== rpl-30 – Large ribosomal subunit protein eL30, Caenorhabditis elegans ==

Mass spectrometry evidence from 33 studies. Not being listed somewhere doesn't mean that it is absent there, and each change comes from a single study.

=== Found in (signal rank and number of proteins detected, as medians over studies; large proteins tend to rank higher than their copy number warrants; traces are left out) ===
  larva; no. 89 of 3300 (1 study)
  gonad; no. 88 of 2500 (1 study)
  whole organism; no. 140 of 4100 (6 studies, 110 to 540)
  adult worm; no. 110 of 2100 (1 study)
  whole body; no. 150 of 3300 (8 studies, middle half 100 to 440)
  whole animal; no. 190 of 4700 (4 studies, 150 to 320)
  intestine; no. 140 of 2100 (1 study)
  embryo; no. 160 of 1900 (1 study)
  germline; no. 110 of 720 (1 study)
  whole worm; no. 170 of 1400 (1 study)
  L4 larva; no. 190 of 1700 (1 study)
  dauer larva; no. 270 of 3100 (1 study)
  young adult; no. 390 of 3000 (4 studies, 180 to 610)

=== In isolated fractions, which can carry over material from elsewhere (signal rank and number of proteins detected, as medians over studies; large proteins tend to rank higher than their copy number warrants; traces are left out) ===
  whole animal, polysomes; no. 140 of 2900 (1 study)
  larva, soluble fraction; no. 110 of 790 (1 study)
  whole-animal lysate, soluble fraction; no. 300 of 4000 (1 study)
  whole animal, insoluble fraction; no. 380 of 3900 (1 study)
  whole-animal lysate, insoluble fraction; no. 490 of 2700 (1 study)

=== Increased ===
  whole daf-2(e1370) mutant Caenorhabditis elegans larvae; L3 larvae (exiting dauer) vs dauer larvae: 4.1x (n=3)
  insoluble fraction of lysate from non-synchronized hsp-17 deletion Caenorhabditis elegans heated at 37 °C; added Hsp16.2 vs no added chaperone: 4.7x (n=4)
  insoluble fraction of lysate from non-synchronized hsp-17 deletion Caenorhabditis elegans heated at 37 °C; added Sip1 vs no added chaperone: 2.3x (n=4)

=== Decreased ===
  single whole adult Caenorhabditis elegans worms; adult day 10 vs adult day 1: 4x (n=10)
  single whole adult Caenorhabditis elegans worms; adult day 5 vs adult day 1: 3.1x (n=11)
  whole L1 larvae of Caenorhabditis elegans (wild type N2); UV-B (60 mJ/cm2, 6 h) vs mock treatment: 2.1x (n=5)
  whole L1 larvae of Caenorhabditis elegans lin-52(n771) mutants; UV-B (60 mJ/cm2, 6 h) vs mock treatment: 1.8x (n=5)
  whole adult C. elegans worms; day 15 vs day 1 of adulthood, wild type: 3.4x (n=4)
  whole adult Caenorhabditis elegans worms fed E. coli HT115; tif-1A RNAi vs control RNAi at adult day 12: 1.6x (n=5)
  whole adult Caenorhabditis elegans worms fed E. coli HT115; adult day 12 vs adult day 2, both control RNAi: 1.9x (n=5)

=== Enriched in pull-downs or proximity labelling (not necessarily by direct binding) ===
  immunoprecipitates from wild-type Caenorhabditis elegans at day 5 of adulthood; anti-Lys48-linked polyubiquitin IP vs anti-FLAG control IP: 2.8x (n=3)